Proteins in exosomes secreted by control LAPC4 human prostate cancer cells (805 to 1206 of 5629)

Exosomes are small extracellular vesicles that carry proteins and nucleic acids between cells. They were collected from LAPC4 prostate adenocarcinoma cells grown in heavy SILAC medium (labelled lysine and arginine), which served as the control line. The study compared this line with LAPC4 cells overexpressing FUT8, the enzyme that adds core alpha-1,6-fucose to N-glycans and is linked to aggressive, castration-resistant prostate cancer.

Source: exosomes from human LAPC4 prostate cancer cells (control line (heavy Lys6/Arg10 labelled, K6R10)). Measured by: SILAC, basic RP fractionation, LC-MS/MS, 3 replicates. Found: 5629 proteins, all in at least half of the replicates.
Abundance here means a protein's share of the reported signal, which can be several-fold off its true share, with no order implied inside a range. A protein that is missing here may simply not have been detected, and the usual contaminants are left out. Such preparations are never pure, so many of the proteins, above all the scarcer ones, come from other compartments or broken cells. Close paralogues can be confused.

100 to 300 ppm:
  AARS2, Alanine--tRNA ligase, mitochondrial
  ABCB7, Iron-sulfur clusters transporter ABCB7, mitochondrial
  ABHD10, Palmitoyl-protein thioesterase ABHD10, mitochondrial
  ABI1, Abl interactor 1
  ABTB3, Ankyrin repeat- and BTB/POZ domain-containing protein 3
  ACAT2, Acetyl-CoA acetyltransferase, cytosolic
  ACSL3, Fatty acid CoA ligase Acsl3
  ACTR1A, Alpha-centractin
  ACTR2, Actin-related protein 2
  ADD1, Alpha-adducin
  ADH5, Alcohol dehydrogenase class-3
  ADSS2, Adenylosuccinate synthetase isozyme 2
  AGPS, Alkyldihydroxyacetonephosphate synthase, peroxisomal
  AHCYL1, S-adenosylhomocysteine hydrolase-like protein 1
  AHSA1, Activator of 90 kDa heat shock protein ATPase homolog 1
  AK4, Adenylate kinase 4, mitochondrial
  AKR1B1, Aldo-keto reductase family 1 member B1
  ALDH6A1, Methylmalonate-semialdehyde/malonate-semialdehyde dehydrogenase [acylating], mitochondrial
  AP3D1, AP-3 complex subunit delta-1
  ARCN1, Coatomer subunit delta
  ARF6, ADP-ribosylation factor 6
  ARHGEF6, Rho guanine nucleotide exchange factor 6
  ARPC2, Actin-related protein 2/3 complex subunit 2
  ARPC4, Actin-related protein 2/3 complex subunit 4
  ATP5MG, ATP synthase F(0) complex subunit g, mitochondrial
  ATP5PF, ATP synthase peripheral stalk subunit F6, mitochondrial
  ATP6V0D1, V-type proton ATPase subunit d 1
  ATP6V1B2, V-type proton ATPase subunit B, brain isoform
  ATXN10, Ataxin-10
  B2M, Beta-2-microglobulin
  BAG2, BAG family molecular chaperone regulator 2
  BAG6, Large proline-rich protein BAG6
  BAIAP2L1, BAR/IMD domain-containing adapter protein 2-like 1
  BCAP31, B-cell receptor-associated protein 31
  BOLA2, BolA-like protein 2
  BRIX1, Ribosome biogenesis protein BRX1 homolog
  BST2, Bone marrow stromal antigen 2
  C2CD5, C2 domain-containing protein 5
  CACYBP, Calcyclin-binding protein
  CAPN1, Calpain-1 catalytic subunit
  CAPN2, Calpain-2 catalytic subunit
  CARHSP1, Calcium-regulated heat-stable protein 1
  CARM1, Histone-arginine methyltransferase CARM1
  CC2D1A, Coiled-coil and C2 domain-containing protein 1A
  CCDC47, PAT complex subunit CCDC47
  CDC42BPA, Serine/threonine-protein kinase MRCK alpha
  CDC42BPB, Serine/threonine-protein kinase MRCK beta
  CDH2, Cadherin-2
  CDKN2A, Cyclin-dependent kinase inhibitor 2A
  CELF1, CUGBP Elav-like family member 1
  CENPF, Centromere protein F
  CFL2, Cofilin-2
  CHMP1A, Charged multivesicular body protein 1a
  CHMP1B, Charged multivesicular body protein 1b
  CHMP4A, Charged multivesicular body protein 4a
  CHMP5, Charged multivesicular body protein 5
  CHORDC1, Cysteine and histidine-rich domain-containing protein 1
  CISD2, CDGSH iron-sulfur domain-containing protein 2
  CLPP, ATP-dependent Clp protease proteolytic subunit, mitochondrial
  CNNM4, Metal transporter CNNM4
  COL14A1, Collagen alpha-1(XIV) chain
  COL4A6, Collagen alpha-6(IV) chain
  COPB2, Coatomer subunit beta'
  COPG1, Coatomer subunit gamma-1
  CORO1C, Coronin-1C
  CORO7, Coronin-7
  COTL1, Coactosin-like protein
  COX5A, Cytochrome c oxidase subunit 5A, mitochondrial
  COX7A2, Cytochrome c oxidase subunit 7A2, mitochondrial
  CPNE1, Copine-1
  CPOX, Oxygen-dependent coproporphyrinogen-III oxidase, mitochondrial
  CRYZ, Quinone oxidoreductase
  CSDE1, Cold shock domain-containing protein E1
  CSNK1G3, Casein kinase I isoform gamma-3
  CSRP1, Cysteine and glycine-rich protein 1
  CYB5B, Cytochrome b5 type B
  CYFIP1, Cytoplasmic FMR1-interacting protein 1
  CYRIB, CYFIP-related Rac1 interactor B
  DCXR, L-xylulose reductase
  DDX1, ATP-dependent RNA helicase DDX1
  DDX17, Probable ATP-dependent RNA helicase DDX17
  DDX19A, ATP-dependent RNA helicase DDX19A
  DDX46, Probable ATP-dependent RNA helicase DDX46
  DDX6, Probable ATP-dependent RNA helicase DDX6
  DIAPH2, Protein diaphanous homolog 2
  DNM1L, Dynamin-1-like protein
  DOCK11, Dedicator of cytokinesis protein 11
  DPP3, Dipeptidyl peptidase 3
  DTYMK, Thymidylate kinase
  ECI2, Enoyl-CoA delta isomerase 2
  EDC4, Enhancer of mRNA-decapping protein 4
  EFNB1, Ephrin-B1
  EFR3B, Protein EFR3 homolog B
  EIF3B, Eukaryotic translation initiation factor 3 subunit B
  EIF3D, Eukaryotic translation initiation factor 3 subunit D
  EIF3I, Eukaryotic translation initiation factor 3 subunit I
  EIF3L, Eukaryotic translation initiation factor 3 subunit L
  EIF4G1, Eukaryotic translation initiation factor 4 gamma 1
  EIF6, Eukaryotic translation initiation factor 6
  ELOB, Elongin-B
  EMB, Embigin
  EMC1, ER membrane protein complex subunit 1
  ENAH, Protein enabled homolog
  ENPP4, Bis(5'-adenosyl)-triphosphatase ENPP4
  EPB41L5, Band 4.1-like protein 5
  EPHB2, Ephrin type-B receptor 2
  EPHB3, Ephrin type-B receptor 3
  EPS15, Epidermal growth factor receptor substrate 15
  EPS15L1, Epidermal growth factor receptor substrate 15-like 1
  EPS8, Epidermal growth factor receptor kinase substrate 8
  ERBIN, Erbin
  ETF1, Eukaryotic peptide chain release factor subunit 1
  EXOC5, Exocyst complex component 5
  EXOC8, Exocyst complex component 8
  FAM120A, Constitutive coactivator of PPAR-gamma-like protein 1
  FAM171A2, Protein FAM171A2
  FAS, Tumor necrosis factor receptor superfamily member 6
  FASTKD5, FAST kinase domain-containing protein 5, mitochondrial
  FH, Fumarate hydratase, mitochondrial
  FIBP, Acidic fibroblast growth factor intracellular-binding protein
  FKBP1A, Peptidyl-prolyl cis-trans isomerase FKBP1A
  FLNC, Filamin-C
  G3BP1, Ras GTPase-activating protein-binding protein 1
  GATD3, Glutamine amidotransferase-like class 1 domain-containing protein 3, mitochondrial
  GDI1, Rab GDP dissociation inhibitor alpha
  GEMIN5, Gem-associated protein 5
  GGT1/GGT3P/GGT2P, Glutathione hydrolase 1 proenzyme
  GIPC1, PDZ domain-containing protein GIPC1
  GIT1, ARF GTPase-activating protein GIT1
  GLRX3, Glutaredoxin-3
  GMPS, GMP synthase [glutamine-hydrolyzing]
  GOLGB1, Golgin subfamily B member 1
  GPRC5A, Retinoic acid-induced protein 3
  GPRC5C, G-protein coupled receptor family C group 5 member C
  GRHPR, Glyoxylate reductase/hydroxypyruvate reductase
  GRPEL1, GrpE protein homolog 1, mitochondrial
  GSTK1, Glutathione S-transferase kappa 1
  GSTM2, Glutathione S-transferase Mu 2
  GSTM3, Glutathione S-transferase Mu 3
  HDHD5, Haloacid dehalogenase-like hydrolase domain-containing 5
  HDLBP, Vigilin
  HEXB, Beta-hexosaminidase subunit beta
  HNRNPA0, Heterogeneous nuclear ribonucleoprotein A0
  HNRNPF, Heterogeneous nuclear ribonucleoprotein F
  HNRNPL, Heterogeneous nuclear ribonucleoprotein L
  HSP90AB2P, Putative heat shock protein HSP 90-beta 2
  HYCC1, Hyccin
  IKBIP, Inhibitor of nuclear factor kappa-B kinase-interacting protein
  ILF2, Interleukin enhancer-binding factor 2
  ILF3, Interleukin enhancer-binding factor 3
  ILK, Scaffold protein ILK
  INPP5A, Inositol polyphosphate-5-phosphatase A
  ISYNA1, Inositol-3-phosphate synthase 1
  ITGA3, Integrin alpha-3
  ITGA5, Integrin alpha-5
  ITGB6, Integrin beta-6
  JAK1, Tyrosine-protein kinase JAK1
  JAM3, Junctional adhesion molecule C
  KHSRP, Far upstream element-binding protein 2
  KLC4, Kinesin light chain 4
  KRAS, GTPase KRas
  LASP1, LIM and SH3 domain protein 1
  LIMS1, LIM and senescent cell antigen-like-containing domain protein 1
  LNPEP, Leucyl-cystinyl aminopeptidase
  LRP1, Prolow-density lipoprotein receptor-related protein 1
  LRPAP1, Alpha-2-macroglobulin receptor-associated protein
  LRRC57, Leucine-rich repeat-containing protein 57
  LRRC59, Leucine-rich repeat-containing protein 59
  MANF, Mesencephalic astrocyte-derived neurotrophic factor
  MAOA, Amine oxidase [flavin-containing] A
  MAP2K2, Dual specificity mitogen-activated protein kinase kinase 2
  MARCKSL1, MARCKS-related protein
  MCAM, Cell surface glycoprotein MUC18
  MCCC2, Methylcrotonoyl-CoA carboxylase beta chain, mitochondrial
  MEAK7, MTOR-associated protein MEAK7
  MITD1, MIT domain-containing protein 1
  MLEC, Malectin
  MOB1A, MOB kinase activator 1A
  MOGS, Mannosyl-oligosaccharide glucosidase
  MRE11, Double-strand break repair protein MRE11
  MRPL37, Large ribosomal subunit protein mL37
  MRTO4, mRNA turnover protein 4 homolog
  MSH2, DNA mismatch repair protein Msh2
  MTHFD1L, Monofunctional C1-tetrahydrofolate synthase, mitochondrial
  MTM1, Myotubularin
  MTOR, Serine/threonine-protein kinase mTOR
  MYBBP1A, Myb-binding protein 1A
  MYL12A/MYL12B, Myosin regulatory light chain 12A
  MYOF, Myoferlin
  NAALAD2, N-acetylated-alpha-linked acidic dipeptidase 2
  NADK2, NAD kinase 2, mitochondrial
  NAT10, RNA cytidine acetyltransferase
  NCAPD2, Condensin complex subunit 1
  NDRG1, Protein NDRG1
  NDUFA5, NADH dehydrogenase [ubiquinone] 1 alpha subcomplex subunit 5
  NDUFB10, NADH dehydrogenase [ubiquinone] 1 beta subcomplex subunit 10
  NDUFS3, NADH dehydrogenase [ubiquinone] iron-sulfur protein 3, mitochondrial
  NDUFV1, NADH dehydrogenase [ubiquinone] flavoprotein 1, mitochondrial
  NECTIN2, Nectin-2
  NF2, Merlin
  NHERF1, Na(+)/H(+) exchange regulatory cofactor NHE-RF1
  NIBAN2, Protein Niban 2
  NID1, Nidogen-1
  NIPSNAP2, Protein NipSnap homolog 2
  NOTCH2, Neurogenic locus notch homolog protein 2
  NPTN, Neuroplastin
  NTPCR, Cancer-related nucleoside-triphosphatase
  NUDT21, Cleavage and polyadenylation specificity factor subunit 5
  OCLN, Occludin
  OLA1, Obg-like ATPase 1
  OPA1, Dynamin-like GTPase OPA1, mitochondrial
  OXSR1, Serine/threonine-protein kinase OSR1
  PAK2, Serine/threonine-protein kinase PAK 2
  PAK4, Serine/threonine-protein kinase PAK 4
  PALM, Paralemmin-1
  PDK3, [Pyruvate dehydrogenase (acetyl-transferring)] kinase isozyme 3, mitochondrial
  PDLIM1, PDZ and LIM domain protein 1
  PEF1, Peflin
  PFAS, Phosphoribosylformylglycinamidine synthase
  PFKM, ATP-dependent 6-phosphofructokinase, muscle type
  PGLS, 6-phosphogluconolactonase
  PGM1, Phosphoglucomutase-1
  PI4K2A, Phosphatidylinositol 4-kinase type 2-alpha
  PIK3C2A, Phosphatidylinositol 4-phosphate 3-kinase C2 domain-containing subunit alpha
  PIN1, Peptidyl-prolyl cis-trans isomerase NIMA-interacting 1
  PKN2, Serine/threonine-protein kinase N2
  PLXNA2, Plexin-A2
  PNPT1, Polyribonucleotide nucleotidyltransferase 1, mitochondrial
  PPIF, Peptidyl-prolyl cis-trans isomerase F, mitochondrial
  PPP1CB, Serine/threonine-protein phosphatase PP1-beta catalytic subunit
  PPP2R2A, Serine/threonine-protein phosphatase 2A 55 kDa regulatory subunit B alpha isoform
  PPP5C, Serine/threonine-protein phosphatase 5
  PRKAG1, 5'-AMP-activated protein kinase subunit gamma-1
  PRKAR2A, cAMP-dependent protein kinase type II-alpha regulatory subunit
  PRMT1, Protein arginine N-methyltransferase 1
  PRPF40A, Pre-mRNA-processing factor 40 homolog A
  PSAP, Prosaposin
  PSAT1, Phosphoserine aminotransferase
  PSMA3, Proteasome subunit alpha type-3
  PSMA5, Proteasome subunit alpha type-5
  PSMA6, Proteasome subunit alpha type-6
  PSMA7, Proteasome subunit alpha type-7
  PSMB5, Proteasome subunit beta type-5
  PSMC1, 26S proteasome regulatory subunit 4
  PSMC3, 26S proteasome regulatory subunit 6A
  PSMD10, 26S proteasome non-ATPase regulatory subunit 10
  PTBP1, Polypyrimidine tract-binding protein 1
  PTCD3, Small ribosomal subunit protein mS39
  PTP4A2, Protein tyrosine phosphatase type IVA 2
  PTPN11, Tyrosine-protein phosphatase non-receptor type 11
  PTPN23, Tyrosine-protein phosphatase non-receptor type 23
  PTPRG, Receptor-type tyrosine-protein phosphatase gamma
  PTPRK, Receptor-type tyrosine-protein phosphatase kappa
  PVR, Poliovirus receptor
  PYCR2, Pyrroline-5-carboxylate reductase 2
  QARS1, Glutamine--tRNA ligase
  RAB1B, Ras-related protein Rab-1B
  RAB21, Ras-related protein Rab-21
  RAB22A, Ras-related protein Rab-22A
  RAB2A, Ras-related protein Rab-2A
  RAB34, Ras-related protein Rab-34
  RAB5B, Ras-related protein Rab-5B
  RAD23B, UV excision repair protein RAD23 homolog B
  RAP1A, Ras-related protein Rap-1A
  RBBP7, Histone-binding protein RBBP7
  RCN2, Reticulocalbin-2
  RELA, Transcription factor p65
  RFC2, Replication factor C subunit 2
  RFC3, Replication factor C subunit 3
  RFC4, Replication factor C subunit 4
  RFC5, Replication factor C subunit 5
  ROCK2, Rho-associated protein kinase 2
  ROR1, Inactive tyrosine-protein kinase transmembrane receptor ROR1
  RPL12, Large ribosomal subunit protein uL11
  RPL19, Large ribosomal subunit protein eL19
  RPL21, Large ribosomal subunit protein eL21
  RPL22, Large ribosomal subunit protein eL22
  RPL23, Large ribosomal subunit protein uL14
  RPL24, Large ribosomal subunit protein eL24
  RPL26/RPL26L1, Large ribosomal subunit protein uL24
  RPL34, Large ribosomal subunit protein eL34
  RPL36, Large ribosomal subunit protein eL36
  RPL36A/RPL36AL, Large ribosomal subunit protein eL42
  RPS12, Small ribosomal subunit protein eS12
  RPS14, Small ribosomal subunit protein uS11
  RPS17, Small ribosomal subunit protein eS17
  RPS19, Small ribosomal subunit protein eS19
  RPS20, Small ribosomal subunit protein uS10
  RPS24, Small ribosomal subunit protein eS24
  RSL1D1, Ribosomal L1 domain-containing protein 1
  RTCB, RNA-splicing ligase RtcB homolog
  RTN4, Reticulon-4
  S100A10, Protein S100-A10
  SARS1, Serine--tRNA ligase, cytoplasmic
  SCAMP1, Secretory carrier-associated membrane protein 1
  SCARB1, Scavenger receptor class B member 1
  SCARB2, Lysosome membrane protein 2
  SCP2, Sterol carrier protein 2
  SDK2, Protein sidekick-2
  SEC61A1, Protein transport protein Sec61 subunit alpha isoform 1
  SEC63, Translocation protein SEC63 homolog
  SEPTIN2, Septin-2
  SF3B1, Splicing factor 3B subunit 1
  SH3GL3, Endophilin-A3
  SKP1, S-phase kinase-associated protein 1
  SLC12A7, Solute carrier family 12 member 7
  SLC25A1, Tricarboxylate transport protein, mitochondrial
  SLC25A10, Mitochondrial dicarboxylate carrier
  SLC25A4, ADP/ATP translocase 1
  SLC30A1, Proton-coupled zinc antiporter SLC30A1
  SLC38A2, Sodium-coupled neutral amino acid symporter 2
  SLC7A2, Cationic amino acid transporter 2
  SLIRP, SRA stem-loop-interacting RNA-binding protein, mitochondrial
  SMC1A, Structural maintenance of chromosomes protein 1A
  SMC3, Structural maintenance of chromosomes protein 3
  SMCHD1, Structural maintenance of chromosomes flexible hinge domain-containing protein 1
  SMPD4, Sphingomyelin phosphodiesterase 4
  SNRPD3, Small nuclear ribonucleoprotein Sm D3
  SNTB1, Beta-1-syntrophin
  SNX18, Sorting nexin-18
  SOD2, Superoxide dismutase [Mn], mitochondrial
  SRGAP2/SRGAP2B/SRGAP2C, SLIT-ROBO Rho GTPase-activating protein 2
  SRI, Sorcin
  SRM, Spermidine synthase
  SRP14, Signal recognition particle 14 kDa protein
  SRP68, Signal recognition particle subunit SRP68
  SRP72, Signal recognition particle subunit SRP72
  SRP9, Signal recognition particle 9 kDa protein
  SRSF2, Serine/arginine-rich splicing factor 2
  STT3B, Dolichyl-diphosphooligosaccharide--protein glycosyltransferase subunit STT3B
  STX7, Syntaxin-7
  SUB1, Activated RNA polymerase II transcriptional coactivator p15
  SULF2, Extracellular sulfatase Sulf-2
  SURF4, Surfeit locus protein 4
  SYTL4, Synaptotagmin-like protein 4
  TACO1, Translational activator of cytochrome c oxidase 1
  TBCB, Tubulin-folding cofactor B
  TBCD, Tubulin-specific chaperone D
  TES, Testin
  TINAGL1, Tubulointerstitial nephritis antigen-like
  TM9SF3, Transmembrane 9 superfamily member 3
  TMED2, Transmembrane emp24 domain-containing protein 2
  TMED7, Transmembrane emp24 domain-containing protein 7
  TMEM109, Voltage-gated monoatomic cation channel TMEM109
  TMEM43, Transmembrane protein 43
  TOMM22, Mitochondrial import receptor subunit TOM22 homolog
  TRA2B, Transformer-2 protein homolog beta
  TRIM25, E3 ubiquitin/ISG15 ligase TRIM25
  TRIO, Triple functional domain protein
  TSPAN3, Tetraspanin-3
  TSPAN9, Tetraspanin-9
  TUBB2B, Tubulin beta-2B chain
  TUBB4A, Tubulin beta-4A chain
  TUBB6, Tubulin beta-6 chain
  U2AF1, Splicing factor U2AF 35 kDa subunit
  UBA6, Ubiquitin-like modifier-activating enzyme 6
  UBE2M, NEDD8-conjugating enzyme Ubc12
  UBE2O, (E3-independent) E2 ubiquitin-conjugating enzyme
  UBE2V1, Ubiquitin-conjugating enzyme E2 variant 1
  UMOD, Uromodulin
  UMPS, Uridine 5'-monophosphate synthase
  UNC45A, Protein unc-45 homolog A
  UQCRFS1/UQCRFS1P1, Cytochrome b-c1 complex subunit Rieske, mitochondrial
  USP14, Ubiquitin carboxyl-terminal hydrolase 14
  USP5, Ubiquitin carboxyl-terminal hydrolase 5
  VPS25, Vacuolar protein-sorting-associated protein 25
  VPS36, Vacuolar protein-sorting-associated protein 36
  VWA1, von Willebrand factor A domain-containing protein 1
  WASF2, Actin-binding protein WASF2
  WDR77, Methylosome protein WDR77
  XPO7, Exportin-7
  YKT6, Synaptobrevin homolog YKT6
  ZMPSTE24, CAAX prenyl protease 1 homolog

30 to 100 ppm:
  ACADSB, Short/branched chain specific acyl-CoA dehydrogenase, mitochondrial
  ACO1, Cytoplasmic aconitate hydratase
  ADGRL2, Adhesion G protein-coupled receptor L2
  ADSL, Adenylosuccinate lyase
  ASCC3, Activating signal cointegrator 1 complex subunit 3
  CNNM3, Metal transporter CNNM3
  EBP, 3-beta-hydroxysteroid-Delta(8),Delta(7)-isomerase
  EIF2S2, Eukaryotic translation initiation factor 2 subunit 2
  EIF3M, Eukaryotic translation initiation factor 3 subunit M
  GAPVD1, GTPase-activating protein and VPS9 domain-containing protein 1
  GLDC, Glycine dehydrogenase (decarboxylating), mitochondrial
  GNAZ, Guanine nucleotide-binding protein G(z) subunit alpha
  GPSM1, G-protein-signaling modulator 1
  GTPBP4, GTP-binding protein 4
  HARS1, Histidine--tRNA ligase, cytoplasmic
  LUC7L3, Luc7-like protein 3
  MACROD1, ADP-ribose glycohydrolase MACROD1
  MDN1, Midasin
  MTHFD2, Bifunctional methylenetetrahydrofolate dehydrogenase/cyclohydrolase, mitochondrial
  PLSCR1, Phospholipid scramblase 1
  PREP, Prolyl endopeptidase
  PRKCI, Protein kinase C iota type
  PSMD6, 26S proteasome non-ATPase regulatory subunit 6
  RPS27L, Ribosomal protein eS27-like
  SAR1B, Small COPII coat GTPase SAR1B
  SNRNP70, U1 small nuclear ribonucleoprotein 70 kDa
  SPCS2, Signal peptidase complex subunit 2
  SPTAN1, Spectrin alpha chain, non-erythrocytic 1
  TYMS, Thymidylate synthase